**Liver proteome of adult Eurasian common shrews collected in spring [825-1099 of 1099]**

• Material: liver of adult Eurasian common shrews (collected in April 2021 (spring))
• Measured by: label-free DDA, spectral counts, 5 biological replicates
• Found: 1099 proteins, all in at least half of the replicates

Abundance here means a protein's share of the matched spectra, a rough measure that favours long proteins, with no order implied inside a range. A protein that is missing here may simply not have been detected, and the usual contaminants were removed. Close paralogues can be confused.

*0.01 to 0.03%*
id	protein
XP_004600330.1	
XP_004600490.2	protein transport protein Sec61 subunit beta
XP_004601222.1	
XP_004601371.1	isocitrate dehydrogenase
XP_004601642.1	SAP domain-containing ribonucleoprotein
XP_004601699.1	dynactin subunit 2
XP_004601811.2	glia maturation factor beta
XP_004602196.2	
XP_004602252.2	serum paraoxonase/lactonase 3
XP_004602457.2	endoribonuclease LACTB2
XP_004602468.2	COP9 signalosome complex subunit 5
XP_004602483.2	alpha-tocopherol transfer protein isoform X1
XP_004602544.1	glutamine amidotransferase-like class 1 domain-containing protein 3, mitochondrial
XP_004602806.1	methionine aminopeptidase 2
XP_004603045.2	
XP_004603296.2	protein phosphatase inhibitor 2
XP_004603898.2	COX assembly mitochondrial protein homolog
XP_004603953.2	protein SCO1 homolog, mitochondrial
XP_004604261.1	tryptase-like
XP_004604763.2	nicotinamide N-methyltransferase
XP_004604979.1	proteasome subunit beta type-6
XP_004605964.1	cell cycle control protein 50A
XP_004606555.1	
XP_004606601.1	
XP_004606733.1	protein MIX23
XP_004606798.1	60S ribosomal protein L24
XP_004606893.2	
XP_004606943.1	septin-7
XP_004607176.2	carnitine O-palmitoyltransferase 2, mitochondrial isoform X1
XP_004607357.2	
XP_004607530.1	39S ribosomal protein L40, mitochondrial
XP_004607542.1	ran-specific GTPase-activating protein
XP_004607756.1	
XP_004607891.2	
XP_004607955.2	
XP_004608294.1	myotrophin
XP_004608330.1	V-type proton ATPase subunit F
XP_004608338.1	calumenin isoform X2
XP_004608552.1	alpha-ketoglutarate dehydrogenase component 4
XP_004608631.1	
XP_004608769.1	importin subunit beta-1
XP_004608777.1	60S ribosomal protein L23
XP_004608862.1	cytochrome c oxidase assembly factor 3 homolog, mitochondrial
XP_004609163.1	T-complex protein 1 subunit eta
XP_004609197.1	
XP_004609505.1	proteasome activator complex subunit 2
XP_004609544.1	dolichyl-diphosphooligosaccharide--protein glycosyltransferase subunit DAD1
XP_004609573.1	
XP_004609676.1	huntingtin-interacting protein K
XP_004609830.2	regulator of microtubule dynamics protein 3
XP_004609869.1	sorting nexin-2
XP_004609923.1	
XP_004609982.1	
XP_004610502.2	NADH dehydrogenase [ubiquinone] 1 alpha subcomplex subunit 9, mitochondrial
XP_004610607.2	cytochrome P450 2D17-like
XP_004610753.2	
XP_004610784.1	coiled-coil domain-containing protein 134
XP_004611359.1	phospholipase B-like 1 isoform X2
XP_004611430.2	heme-binding protein 1
XP_004611818.2	proteasome subunit alpha type-4
XP_004612144.1	vesicle-associated membrane protein 8
XP_004612283.1	pyruvate dehydrogenase E1 component subunit alpha, somatic form, mitochondrial
XP_004612370.1	synaptojanin-2-binding protein
XP_004613015.1	annexin A1 isoform X3
XP_004613177.1	U6 snRNA-associated Sm-like protein LSm3
XP_004613286.2	
XP_004613388.1	60S ribosomal protein L35
XP_004613813.1	junctional adhesion molecule A
XP_004614194.2	isobutyryl-CoA dehydrogenase, mitochondrial
XP_004614314.1	proteasome subunit beta type-2
XP_004614532.1	plastin-3 isoform X2
XP_004614848.1	
XP_004614872.1	
XP_004615324.1	mitochondrial carnitine/acylcarnitine carrier protein
XP_004615678.2	
XP_004615719.1	galactokinase
XP_004616003.2	nicotinate-nucleotide pyrophosphorylase [carboxylating]
XP_004616302.1	
XP_004616527.1	
XP_004616537.2	
XP_004616569.1	
XP_004616628.1	transmembrane emp24 domain-containing protein 1
XP_004616664.1	phenylalanine--tRNA ligase alpha subunit
XP_004616746.1	
XP_004616874.1	
XP_004617972.2	immunoglobulin J chain
XP_004618043.1	probable ATP-dependent RNA helicase DDX5
XP_004618049.1	
XP_004618149.2	proteasome subunit beta type-4
XP_004618917.1	LYR motif-containing protein 4
XP_004619141.1	26S proteasome regulatory subunit 6A
XP_004619305.3	
XP_004619452.1	
XP_004619545.1	MICOS complex subunit MIC13
XP_004619738.1	RNA-splicing ligase RtcB homolog
XP_004619940.1	serine/threonine-protein phosphatase 2A 65 kDa regulatory subunit A alpha isoform
XP_004620333.1	proteasomal ubiquitin receptor ADRM1
XP_004620786.1	
XP_004621223.3	coiled-coil domain-containing protein 90B, mitochondrial isoform X1
XP_012788836.2	glycogen [starch] synthase, liver
XP_012790616.2	
XP_012790832.1	ragulator complex protein LAMTOR5
XP_012791329.2	60S ribosomal protein L38
XP_054974066.1	
XP_054974189.1	
XP_054974196.1	microsomal glutathione S-transferase 1
XP_054974268.1	
XP_054974399.1	
XP_054974935.1	
XP_054974940.1	eukaryotic translation initiation factor 3 subunit A
XP_054975227.1	ubiquitin-conjugating enzyme E2 L3 isoform X1
XP_054975368.1	synaptosomal-associated protein 29 isoform X1
XP_054975876.1	
XP_054976241.1	actin-related protein 3
XP_054976945.1	
XP_054977172.1	gamma-interferon-inducible protein 16
XP_054977200.1	glutamine synthetase, partial
XP_054977351.1	adapter SH3BGRL
XP_054977578.1	succinate dehydrogenase cytochrome b560 subunit, mitochondrial
XP_054977622.1	ras-related protein Ral-A
XP_054977675.1	
XP_054977679.1	cytochrome c oxidase subunit 7A-related protein, mitochondrial
XP_054978141.1	
XP_054979167.1	tubulin alpha-1D chain
XP_054979217.1	granulysin
XP_054980088.1	dipeptidyl peptidase 2
XP_054980330.1	
XP_054981735.1	
XP_054982036.1	coxsackievirus and adenovirus receptor
XP_054982787.1	
XP_054983452.1	40S ribosomal protein S15
XP_054983835.1	proteasome subunit alpha type-2
XP_054984106.1	proliferation-associated protein 2G4
XP_054985077.1	
XP_054986791.1	TATA-binding protein-associated factor 2N
XP_054986794.1	eukaryotic translation initiation factor 2 subunit 1
XP_054987241.1	THO complex subunit 4
XP_054987461.1	28S ribosomal protein S26, mitochondrial
XP_054987871.1	isocitrate dehydrogenase
XP_054987922.1	leucine-rich repeat-containing protein 59
XP_054988254.1	integrin alpha-1
XP_054988745.1	neuroplastin isoform X1
XP_054989024.1	
XP_054989356.1	
XP_054989585.1	ATP-binding cassette sub-family A member 6
XP_054989740.1	jupiter microtubule associated homolog 1
XP_054990815.1	actin-related protein 2/3 complex subunit 4
XP_054991022.1	collagen alpha-5(VI) chain
XP_054992159.1	pancreatic secretory granule membrane major glycoprotein GP2
XP_054992728.1	plasminogen
XP_054992804.1	
XP_054993501.1	DNA topoisomerase 1
XP_054993505.1	
XP_054993873.1	protein LZIC
XP_054994972.1	dnaJ homolog subfamily C member 3
XP_054994978.1	
XP_054995183.1	
XP_054995323.1	dynein light chain roadblock-type 1
XP_054996217.1	protein S100-A6
XP_054996366.1	
XP_054996368.1	
XP_054996636.1	
XP_054996763.1	
XP_054997012.1	neuroblast differentiation-associated protein AHNAK
XP_054997039.1	F-actin-capping protein subunit alpha-2
XP_054997283.1	
XP_054997928.1	caprin-1
XP_054998204.1	eukaryotic translation initiation factor 3 subunit F
XP_054998447.1	
XP_054998577.1	
XP_054998800.1	proteoglycan 3-like
XP_054999067.1	src substrate cortactin isoform X1
XP_054999172.1	
XP_055002328.1	
XP_055003001.1	diablo IAP-binding mitochondrial protein isoform X1
XP_055003122.1	actin-related protein 2/3 complex subunit 3
XP_055003408.1	delta(14)-sterol reductase LBR
XP_055003626.1	

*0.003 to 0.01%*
gene or accession	name
XP_004600582.1	Golgi apparatus protein 1
XP_004601577.1	prefoldin subunit 5
XP_004601617.1	heterogeneous nuclear ribonucleoprotein A1 isoform X1
XP_004601800.1	26S proteasome regulatory subunit 10B
XP_004601837.1	
XP_004602010.2	protein OS-9
XP_004602171.1	nicotinamide phosphoribosyltransferase
XP_004602212.1	
XP_004603109.2	26S proteasome non-ATPase regulatory subunit 2
XP_004603285.2	inhibitor of carbonic anhydrase-like
XP_004603510.1	chloride intracellular channel protein 4
XP_004604355.1	acyl-coenzyme A synthetase ACSM2B, mitochondrial
XP_004605698.1	
XP_004605985.2	39S ribosomal protein L2, mitochondrial isoform X1
XP_004606206.2	peptidyl-prolyl cis-trans isomerase D
XP_004607415.1	retinol-binding protein 4
XP_004608216.2	metalloreductase STEAP3 isoform X2
XP_004608530.2	
XP_004608557.2	methylcrotonoyl-CoA carboxylase beta chain, mitochondrial
XP_004608793.1	migration and invasion enhancer 1
XP_004609529.1	proteasome subunit beta type-5
XP_004609967.1	
XP_004610606.1	NADH dehydrogenase [ubiquinone] 1 alpha subcomplex subunit 6
XP_004610788.1	alpha-N-acetylgalactosaminidase
XP_004611109.1	vacuolar protein sorting-associated protein 29
XP_004611143.1	malectin isoform X1
XP_004611777.1	
XP_004612497.1	
XP_004612616.1	eukaryotic translation initiation factor 2 subunit 2
XP_004612708.1	
XP_004612756.2	aminoacyl tRNA synthase complex-interacting multifunctional protein 1
XP_004613151.1	signal recognition particle 19 kDa protein
XP_004613820.1	nicastrin
XP_004614067.1	RWD domain-containing protein 1 isoform X1
XP_004614276.2	
XP_004615316.1	inosine-5'-monophosphate dehydrogenase 2 isoform X2
XP_004615734.1	Na(+)/H(+) exchange regulatory cofactor NHE-RF1
XP_004615901.1	coronin-1A
XP_004616416.2	cytochrome P450 2C23-like
XP_004617067.2	isochorismatase domain-containing protein 2
XP_004617600.1	stAR-related lipid transfer protein 5
XP_004618268.1	ragulator complex protein LAMTOR1
XP_004618467.2	39S ribosomal protein L49, mitochondrial
XP_004618496.1	39S ribosomal protein L11, mitochondrial
XP_004621128.2	
XP_004621197.2	alpha-1-acid glycoprotein 1-like
XP_004621998.1	histone H1.5
XP_012787227.1	acylpyruvase FAHD1, mitochondrial
XP_012787843.2	1,4-alpha-glucan-branching enzyme isoform X1
XP_012790549.1	T-complex protein 1 subunit theta
XP_012791502.2	regulator of microtubule dynamics protein 1 isoform X1
XP_054973934.1	
XP_054974632.1	
XP_054975568.1	alpha-1-acid glycoprotein-like isoform X2
XP_054975931.1	citramalyl-CoA lyase, mitochondrial
XP_054977437.1	ATP-dependent RNA helicase A isoform X1
XP_054977563.1	actin-related protein 2/3 complex subunit 5-like protein
XP_054977591.1	
XP_054977825.1	60S ribosomal protein L31
XP_054978429.1	14-3-3 protein theta
XP_054979183.1	actin-related protein 2/3 complex subunit 2
XP_054979611.1	glycogenin-2
XP_054980447.1	
XP_054981663.1	GMP reductase 1
XP_054982580.1	cytosolic non-specific dipeptidase
XP_054983267.1	U6 snRNA-associated Sm-like protein LSm2
XP_054984221.1	
XP_054984623.1	syndecan-2
XP_054984823.1	thioredoxin-like protein 1
XP_054984967.1	ras GTPase-activating protein-binding protein 1
XP_054985506.1	
XP_054986239.1	
XP_054988523.1	nesprin-2 isoform X1
XP_054988619.1	ras-related protein Rap-2a
XP_054988719.1	
XP_054988840.1	peroxisomal sarcosine oxidase
XP_054989881.1	peptidyl-prolyl cis-trans isomerase F, mitochondrial
XP_054989895.1	28S ribosomal protein S23, mitochondrial
XP_054991256.1	14-3-3 protein gamma
XP_054991496.1	riboflavin kinase
XP_054991710.1	
XP_054992444.1	myristoylated alanine-rich C-kinase substrate
XP_054992965.1	mitochondrial import inner membrane translocase subunit TIM16 isoform X2
XP_054994590.1	
XP_054994949.1	
XP_054995312.1	glutamate-rich protein 3
XP_054995680.1	protein S100-A16-like
XP_054995809.1	protein S100-A13
XP_054995981.1	UDP-glucuronosyltransferase 2B31-like
XP_054996249.1	
XP_054997002.1	ADP-ribosylation factor GTPase-activating protein 2
XP_054997617.1	dipeptidyl peptidase 1
XP_054999373.1	proteoglycan 3-like
XP_055001203.1	
XP_055002170.1	anamorsin
XP_055002351.1	craniofacial development protein 1
XP_055003057.1	macrophage mannose receptor 1